SPCC970.06 – Surfeit locus protein 4 homolog in Schizosaccharomyces pombe

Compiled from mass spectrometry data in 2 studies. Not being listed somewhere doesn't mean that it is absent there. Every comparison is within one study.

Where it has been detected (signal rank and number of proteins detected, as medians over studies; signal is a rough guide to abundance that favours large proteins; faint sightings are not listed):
• cultured cells | #2100 of 3600 (1 study)

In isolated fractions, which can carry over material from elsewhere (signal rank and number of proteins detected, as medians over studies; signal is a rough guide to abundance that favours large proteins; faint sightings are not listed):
• cultured cells, culture medium | #670 of 2800 (1 study)

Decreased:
• phosphate starvation for 12 h vs phosphate-replete medium [culture medium of Schizosaccharomyces pombe cells grown in defined synthetic medium for 12 h]: 2.1x (n=3)